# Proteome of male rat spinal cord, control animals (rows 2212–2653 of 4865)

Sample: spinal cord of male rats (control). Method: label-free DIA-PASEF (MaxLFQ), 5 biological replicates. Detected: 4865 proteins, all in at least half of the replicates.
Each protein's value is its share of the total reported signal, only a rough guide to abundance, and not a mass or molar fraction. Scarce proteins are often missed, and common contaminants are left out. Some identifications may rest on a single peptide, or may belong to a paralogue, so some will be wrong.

| gene name | abundance (ppm) | seen in |
| --- | --- | --- |
| Pld1 | 48 | 5/5 |
| Camkk2 | 48 | 5/5 |
| Pex11a | 48 | 5/5 |
| Cspg4 | 48 | 5/5 |
| Aqp1 | 48 | 5/5 |
| Ecsit | 48 | 5/5 |
| Mat1a/Mat2a | 48 | 5/5 |
| Spast | 48 | 5/5 |
| Mre11 | 48 | 5/5 |
| P33monox | 48 | 5/5 |
| Klc4 | 47 | 5/5 |
| Arhgef7 | 47 | 5/5 |
| Smu1 | 47 | 5/5 |
| Cdc5l | 47 | 5/5 |
| Arfgap2 | 47 | 5/5 |
| Usp15 | 47 | 5/5 |
| Faf1 | 47 | 5/5 |
| Lgals3 | 47 | 5/5 |
| Dnajc8 | 47 | 5/5 |
| Abhd17b | 47 | 5/5 |
| Hmgcs2 | 47 | 5/5 |
| Mast1 | 47 | 5/5 |
| Esam | 47 | 5/5 |
| Abca7 | 47 | 5/5 |
| Pkn2 | 47 | 5/5 |
| Plp2 | 47 | 5/5 |
| Amacr | 47 | 5/5 |
| Rapgef2 | 47 | 5/5 |
| Itpkb | 47 | 5/5 |
| Entpd2 | 47 | 5/5 |
| Mgst1 | 47 | 5/5 |
| Pde2a | 47 | 5/5 |
| Ccdc51 | 46 | 5/5 |
| Tnfrsf21 | 46 | 5/5 |
| Kazn | 46 | 5/5 |
| Lpcat3 | 46 | 5/5 |
| Nid1 | 46 | 5/5 |
| Arhgef9 | 46 | 5/5 |
| Ylpm1 | 46 | 5/5 |
| Dek | 46 | 5/5 |
| Coq7 | 46 | 5/5 |
| Vars2 | 46 | 5/5 |
| Klhl22 | 46 | 5/5 |
| Tes | 46 | 5/5 |
| Get1 | 46 | 5/5 |
| Fam234b | 46 | 5/5 |
| Eif2b3 | 46 | 5/5 |
| Rab15 | 45 | 5/5 |
| Igbp1 | 45 | 5/5 |
| Fnbp1l | 45 | 5/5 |
| Fga | 45 | 5/5 |
| Slc41a3 | 45 | 5/5 |
| Renbp | 45 | 5/5 |
| Maged1 | 45 | 5/5 |
| Xylb | 45 | 5/5 |
| Unc13a | 45 | 5/5 |
| Abcb1 | 45 | 5/5 |
| Tmlhe | 45 | 5/5 |
| Wdr91 | 45 | 5/5 |
| Ormdl3 | 45 | 5/5 |
| Nup98 | 45 | 5/5 |
| Atg7 | 45 | 5/5 |
| Spg7 | 45 | 5/5 |
| Rab12 | 45 | 5/5 |
| Cbr4 | 45 | 5/5 |
| Syngap1 | 45 | 5/5 |
| Akt3 | 45 | 5/5 |
| Cfap36 | 44 | 5/5 |
| Celf1 | 44 | 5/5 |
| Usp30 | 44 | 5/5 |
| Agt | 44 | 5/5 |
| Gabrg2 | 44 | 5/5 |
| Ptk2 | 44 | 5/5 |
| Elp5 | 44 | 5/5 |
| Lrp4 | 44 | 5/5 |
| Hexa | 44 | 5/5 |
| Nek7 | 44 | 5/5 |
| Rbm4b | 44 | 5/5 |
| Pars2 | 44 | 5/5 |
| Scn4b | 44 | 5/5 |
| Metap2 | 44 | 5/5 |
| Usp54 | 44 | 5/5 |
| Myrip | 44 | 5/5 |
| Kcnd2 | 44 | 5/5 |
| Chtop | 44 | 5/5 |
| Chid1 | 44 | 5/5 |
| Ppp1r11 | 44 | 5/5 |
| Sgtb | 44 | 5/5 |
| Babam2 | 44 | 5/5 |
| Fxyd7 | 44 | 5/5 |
| Dlgap3 | 44 | 5/5 |
| Lzic | 43 | 5/5 |
| Golga5 | 43 | 5/5 |
| Acbd3 | 43 | 5/5 |
| Selenow | 43 | 5/5 |
| Msrb2 | 43 | 5/5 |
| Tmem106b | 43 | 5/5 |
| Shc2 | 43 | 5/5 |
| Gas7 | 43 | 5/5 |
| Magt1 | 43 | 5/5 |
| Vmp1 | 43 | 5/5 |
| Slmap | 43 | 5/5 |
| Calca | 43 | 5/5 |
| Grpel1 | 43 | 5/5 |
| Enpp2 | 43 | 5/5 |
| Gabrb1/Gabrb2/Gabrb3 | 43 | 5/5 |
| Ppm1g | 43 | 5/5 |
| Cc2d1a | 43 | 5/5 |
| Ttll1 | 43 | 5/5 |
| Elavl4 | 43 | 5/5 |
| Hspbp1 | 43 | 5/5 |
| Sfr1 | 43 | 5/5 |
| Eif2b4 | 42 | 5/5 |
| Ddc | 42 | 5/5 |
| Nup88 | 42 | 5/5 |
| Sytl5 | 42 | 5/5 |
| Acbd6 | 42 | 5/5 |
| Gle1 | 42 | 5/5 |
| Dnajc10 | 42 | 5/5 |
| Zfyve27 | 42 | 5/5 |
| Gpsm1 | 42 | 5/5 |
| Ddr1 | 42 | 5/5 |
| Magi2 | 42 | 5/5 |
| Mrpl2 | 42 | 5/5 |
| Exoc6 | 42 | 5/5 |
| Arhgef2 | 42 | 5/5 |
| Hacl1 | 42 | 5/5 |
| Atp1a4 | 42 | 5/5 |
| Parp1 | 42 | 5/5 |
| Dync2h1 | 42 | 5/5 |
| Timm22 | 42 | 5/5 |
| Celf2 | 42 | 5/5 |
| Pick1 | 42 | 5/5 |
| Sorl1 | 42 | 5/5 |
| Castor1 | 41 | 5/5 |
| Glyr1 | 41 | 5/5 |
| Slc13a5 | 41 | 5/5 |
| Fuca1 | 41 | 5/5 |
| Trappc2b | 41 | 5/5 |
| Tesk1 | 41 | 4/5 |
| Mob1a | 41 | 5/5 |
| Lipe | 41 | 5/5 |
| Trappc13 | 41 | 5/5 |
| Washc2 | 41 | 5/5 |
| Cpt1c | 41 | 5/5 |
| Wdr77 | 41 | 5/5 |
| Khk | 41 | 5/5 |
| Plekhd1 | 41 | 5/5 |
| Sag | 41 | 5/5 |
| Dgki | 41 | 5/5 |
| Gabarapl1 | 41 | 5/5 |
| Hcn4 | 41 | 5/5 |
| Adnp | 41 | 5/5 |
| Chpt1 | 41 | 5/5 |
| Fhit | 41 | 5/5 |
| Pcnp | 41 | 5/5 |
| Cacna1b | 41 | 5/5 |
| Ciao1 | 41 | 5/5 |
| Ebp | 41 | 5/5 |
| Cacng8 | 41 | 5/5 |
| Arfip1 | 40 | 5/5 |
| Chdh | 40 | 5/5 |
| Ret | 40 | 5/5 |
| Tmem230 | 40 | 5/5 |
| Urod | 40 | 5/5 |
| Creld1 | 40 | 5/5 |
| Rasa1 | 40 | 5/5 |
| Sorbs2 | 40 | 5/5 |
| Faah | 40 | 5/5 |
| Gtf2i | 40 | 5/5 |
| Mtmr6 | 40 | 5/5 |
| Eepd1 | 40 | 5/5 |
| Tmub1 | 40 | 5/5 |
| S100a10 | 40 | 5/5 |
| Stx2 | 40 | 5/5 |
| Gna12 | 40 | 5/5 |
| Camsap2 | 40 | 5/5 |
| Pde4d | 40 | 5/5 |
| Mrpl38 | 40 | 5/5 |
| Plekhb1 | 40 | 5/5 |
| Atox1 | 40 | 5/5 |
| Carmil3 | 40 | 5/5 |
| Nagk | 40 | 5/5 |
| Selenos | 40 | 5/5 |
| Tenm2 | 40 | 5/5 |
| Asah2 | 40 | 5/5 |
| Tecpr1 | 40 | 5/5 |
| Ninj2 | 40 | 5/5 |
| Acp2 | 40 | 5/5 |
| Syt5 | 40 | 5/5 |
| Coq8b | 40 | 5/5 |
| Atp2c1 | 40 | 5/5 |
| Carm1 | 40 | 5/5 |
| Abcc4 | 40 | 5/5 |
| Sipa1l1 | 40 | 5/5 |
| Dusp12 | 40 | 5/5 |
| Siae | 40 | 5/5 |
| Mrpl41 | 40 | 5/5 |
| Dhodh | 40 | 5/5 |
| Mrps10 | 39 | 5/5 |
| Ddx25 | 39 | 5/5 |
| Scamp4 | 39 | 5/5 |
| Isoc2 | 39 | 5/5 |
| Ireb2 | 39 | 5/5 |
| Chka | 39 | 5/5 |
| Ndufaf4 | 39 | 5/5 |
| Paf1 | 39 | 5/5 |
| Pik3c3 | 39 | 5/5 |
| Mfn1 | 39 | 5/5 |
| Mylk2/Mylk3 | 39 | 3/5 |
| Slc2a13 | 39 | 5/5 |
| Acox3 | 39 | 5/5 |
| Ndufaf7 | 39 | 5/5 |
| Frk/Met/Src | 39 | 4/5 |
| Rabep2 | 39 | 5/5 |
| Vps35l | 39 | 5/5 |
| Vkorc1l1 | 39 | 5/5 |
| Cnbp | 39 | 5/5 |
| Ngef | 39 | 5/5 |
| Golga2 | 39 | 5/5 |
| Pyroxd2 | 39 | 5/5 |
| Rgs10 | 39 | 5/5 |
| Sh3bp1 | 39 | 5/5 |
| Wbp11 | 39 | 5/5 |
| Prkg2 | 39 | 5/5 |
| Robo1 | 39 | 5/5 |
| Ralgapb | 39 | 5/5 |
| Chd5 | 39 | 5/5 |
| Fen1 | 39 | 5/5 |
| Ubr5 | 38 | 5/5 |
| S100a6 | 38 | 5/5 |
| Memo1 | 38 | 5/5 |
| Rell2 | 38 | 5/5 |
| Kalrn | 38 | 5/5 |
| Pip4p1 | 38 | 5/5 |
| Unc5a | 38 | 5/5 |
| Ubl4a | 38 | 5/5 |
| Sec11c | 38 | 5/5 |
| Ctsh | 38 | 5/5 |
| Rae1 | 38 | 5/5 |
| Neo1 | 38 | 5/5 |
| Ctbp2 | 38 | 5/5 |
| Fbxo7 | 38 | 5/5 |
| Abhd17a/Abhd17b | 38 | 5/5 |
| Selenbp1 | 38 | 5/5 |
| Gga3 | 38 | 5/5 |
| Rasa3 | 38 | 5/5 |
| Tubg1 | 38 | 5/5 |
| Phldb1 | 38 | 5/5 |
| Gtf2f1 | 38 | 5/5 |
| Eif2s3y | 38 | 5/5 |
| Rbck1 | 38 | 5/5 |
| Nat8/Nat8b/Nat8f1/… | 38 | 5/5 |
| Prkcq | 38 | 5/5 |
| Ddx46 | 38 | 5/5 |
| Mrpl22 | 38 | 5/5 |
| Fbxl20 | 38 | 5/5 |
| Pcsk2 | 38 | 5/5 |
| Phyhd1 | 38 | 5/5 |
| Srr | 38 | 5/5 |
| Arln | 38 | 5/5 |
| Actl6b | 38 | 5/5 |
| Plekhf1 | 37 | 5/5 |
| Kifbp | 37 | 5/5 |
| Dvl1 | 37 | 5/5 |
| Hace1 | 37 | 5/5 |
| Phaf1 | 37 | 5/5 |
| Nudt19 | 37 | 5/5 |
| Lrrc4/Lrrc4b | 37 | 5/5 |
| Dut | 37 | 5/5 |
| Rps29 | 37 | 5/5 |
| Ncbp1 | 37 | 5/5 |
| Tpbg | 37 | 5/5 |
| Cds1 | 37 | 5/5 |
| Limk1 | 37 | 5/5 |
| Stx18 | 37 | 5/5 |
| Ggps1 | 37 | 5/5 |
| Adhfe1 | 37 | 5/5 |
| Eif2ak2 | 37 | 5/5 |
| A1m | 37 | 5/5 |
| Lyn | 37 | 5/5 |
| Tpmt | 37 | 5/5 |
| Stambp | 37 | 5/5 |
| Rwdd4 | 37 | 5/5 |
| Diaph1 | 37 | 5/5 |
| Coq3 | 37 | 5/5 |
| Slc39a6 | 37 | 5/5 |
| Litaf | 37 | 5/5 |
| Habp4 | 37 | 5/5 |
| Cpox | 37 | 5/5 |
| Kcnd3 | 37 | 5/5 |
| Nucb2 | 37 | 5/5 |
| Ccs | 37 | 5/5 |
| Mrs2 | 37 | 5/5 |
| Clcn3 | 37 | 5/5 |
| Pkn1 | 37 | 5/5 |
| Adgrg1 | 37 | 5/5 |
| Mipep | 37 | 5/5 |
| Stx8 | 37 | 5/5 |
| Cyp2d4 | 37 | 5/5 |
| Mrpl46 | 37 | 5/5 |
| Taok1/Taok3 | 37 | 5/5 |
| Bcr | 37 | 5/5 |
| Coq6 | 37 | 5/5 |
| Wdr54 | 36 | 5/5 |
| Adar | 36 | 5/5 |
| Trpm1 | 36 | 5/5 |
| Vcam1 | 36 | 5/5 |
| Chkb | 36 | 5/5 |
| Ppp2r2b/Ppp2r2c/Ppp2r2d | 36 | 5/5 |
| Ppp1r12a | 36 | 5/5 |
| Dlgap1 | 36 | 5/5 |
| Dhps | 36 | 5/5 |
| Akap5 | 36 | 5/5 |
| Adcy8 | 36 | 5/5 |
| Galt | 36 | 5/5 |
| Cd99l2 | 36 | 5/5 |
| Txndc12 | 36 | 5/5 |
| Smarca4 | 36 | 5/5 |
| Usp12/Usp46 | 36 | 5/5 |
| Tmem43 | 36 | 5/5 |
| Gfer | 36 | 5/5 |
| Clpx | 36 | 5/5 |
| Nrn1 | 36 | 5/5 |
| Mrpl16 | 36 | 5/5 |
| Slc4a8 | 36 | 5/5 |
| Plxnb3 | 36 | 5/5 |
| Phactr1 | 36 | 5/5 |
| Herc4 | 36 | 5/5 |
| Tnk2 | 36 | 5/5 |
| Scg3 | 36 | 5/5 |
| Hmgn5 | 36 | 5/5 |
| Maip1 | 36 | 5/5 |
| Casp3 | 36 | 5/5 |
| Nup54 | 36 | 5/5 |
| Hmbs | 36 | 5/5 |
| Eps8 | 36 | 5/5 |
| Sardh | 36 | 5/5 |
| Rhot2 | 36 | 5/5 |
| Nup153 | 36 | 5/5 |
| Coq8a | 36 | 5/5 |
| Prickle1 | 36 | 5/5 |
| Inpp5j | 35 | 5/5 |
| Lamtor1 | 35 | 5/5 |
| Cnnm2 | 35 | 5/5 |
| Prps2 | 35 | 5/5 |
| Ldlr | 35 | 5/5 |
| Necap2 | 35 | 5/5 |
| Pten | 35 | 5/5 |
| Cdk5rap3 | 35 | 5/5 |
| Cdk17/Cdk18 | 35 | 5/5 |
| Arpp19/Ensa | 35 | 5/5 |
| Fam3c | 35 | 5/5 |
| Nid2 | 35 | 5/5 |
| Cyp2d26/Cyp2d4 | 35 | 5/5 |
| Pde12 | 35 | 5/5 |
| Dynlt1 | 35 | 5/5 |
| Ctsz | 35 | 5/5 |
| Fut8 | 35 | 5/5 |
| Gnpat | 35 | 5/5 |
| Kcnq2 | 35 | 5/5 |
| Slc38a1 | 35 | 5/5 |
| Dipk1b | 35 | 5/5 |
| Ric8a | 35 | 5/5 |
| Amz2 | 35 | 5/5 |
| Bscl2 | 35 | 5/5 |
| Adi1 | 35 | 5/5 |
| Mest | 35 | 5/5 |
| Xpnpep3 | 35 | 5/5 |
| Chrm2 | 35 | 5/5 |
| Khdrbs3 | 35 | 5/5 |
| Tmem165 | 35 | 5/5 |
| Scyl1 | 35 | 5/5 |
| Frrs1l | 35 | 5/5 |
| Trmu | 35 | 5/5 |
| Fra10ac1 | 35 | 5/5 |
| Stx5 | 34 | 5/5 |
| Vipas39 | 34 | 5/5 |
| Gfra1 | 34 | 5/5 |
| Gosr1 | 34 | 5/5 |
| Gusb | 34 | 5/5 |
| Cntn4 | 34 | 5/5 |
| Dnph1 | 34 | 5/5 |
| Mrps25 | 34 | 5/5 |
| Snx16 | 34 | 5/5 |
| Slc35g2 | 34 | 5/5 |
| Pip4k2c | 34 | 5/5 |
| Pds5b | 34 | 5/5 |
| Wdr5 | 34 | 5/5 |
| Bdh2 | 34 | 5/5 |
| Iws1/Scn1a | 34 | 5/5 |
| Grid1 | 34 | 5/5 |
| Cbln1/Cbln2 | 34 | 5/5 |
| Kif1b | 34 | 5/5 |
| Agap2 | 34 | 5/5 |
| Gcc2 | 34 | 5/5 |
| Gria4 | 34 | 5/5 |
| Prmt3 | 34 | 5/5 |
| Psen1/Psen2 | 34 | 5/5 |
| Col1a2 | 34 | 5/5 |
| Ufsp2 | 34 | 5/5 |
| Svop | 34 | 5/5 |
| Daglb | 34 | 5/5 |
| Cyld | 34 | 5/5 |
| Snap47 | 34 | 5/5 |
| Mecr | 34 | 5/5 |
| Mprip | 34 | 5/5 |
| Rcan2 | 33 | 5/5 |
| Mrrf | 33 | 5/5 |
| Atg5 | 33 | 5/5 |
| Pip4p2 | 33 | 5/5 |
| Gpcpd1 | 33 | 5/5 |
| Bckdk | 33 | 5/5 |
| Thoc6 | 33 | 5/5 |
| Pcyt1a | 33 | 5/5 |
| Gnal | 33 | 5/5 |
| Drap1 | 33 | 5/5 |
| Naa35 | 33 | 5/5 |
| Rapgef3 | 33 | 5/5 |
| Ntrk3 | 33 | 5/5 |
| Ift22 | 33 | 5/5 |
| Anxa1 | 33 | 5/5 |
| Nrdc | 33 | 5/5 |
| Pofut1 | 33 | 5/5 |
| Adam17 | 33 | 5/5 |
| Ccdc127 | 33 | 5/5 |
| Cd2ap/Sh3kbp1 | 33 | 5/5 |
| Dennd5a | 33 | 5/5 |
| Myo9a | 33 | 5/5 |
| Ppp4c | 33 | 5/5 |
| Csnk1g2/Csnk1g3 | 33 | 5/5 |
| Ace2 | 33 | 5/5 |
| Ncstn | 33 | 5/5 |
| Gpat3 | 33 | 5/5 |
| Camsap1 | 33 | 5/5 |
| Sst | 33 | 5/5 |
| C3 | 33 | 5/5 |
| Timm13 | 33 | 5/5 |
| Cavin2 | 33 | 5/5 |
| Sh3bp4 | 33 | 5/5 |
| Arvcf | 33 | 5/5 |
| Trim9 | 33 | 5/5 |